# nikR (Nickel-responsive regulator), Escherichia coli

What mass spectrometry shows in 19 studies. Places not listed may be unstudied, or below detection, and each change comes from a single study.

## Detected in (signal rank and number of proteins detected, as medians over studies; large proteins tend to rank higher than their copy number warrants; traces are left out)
  cultured cells — #1000 of 2000 (15 studies, middle half 800 to 1300)
  cultured cells (Escherichia coli with Escherichia phage hildybeyeler) — #1600 of 2400 (1 study)

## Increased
  periplasmic hGH production (DsbA signal peptide) vs empty vector [Escherichia coli W3110 Δrha cells carrying a rhamnose-inducible expression vector, grown in LB]: 1.7x (n=3)
  periplasmic hGH production (OmpA signal peptide) vs empty vector [Escherichia coli W3110 Δrha cells carrying a rhamnose-inducible expression vector, grown in LB]: 1.9x (n=3)

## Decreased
  ssrA deletion vs wild type, mid-log in LB [Escherichia coli BW25113 cultures]: 1.8x (n=3)
  periplasmic hGH production (PhoA signal peptide) vs empty vector [Escherichia coli W3110 Δrha cells carrying a rhamnose-inducible expression vector, grown in LB]: quantified only in empty vector (n=3)
  aerobic vs anaerobic growth, wild type [uropathogenic Escherichia coli CFT073 cells grown in MOPS glucose minimal medium]: 1.6x (n=3)
  K4M* strain vs K4e parental strain [engineered formatotrophic Escherichia coli K4 strains]: quantified only in K4e parent (n=3)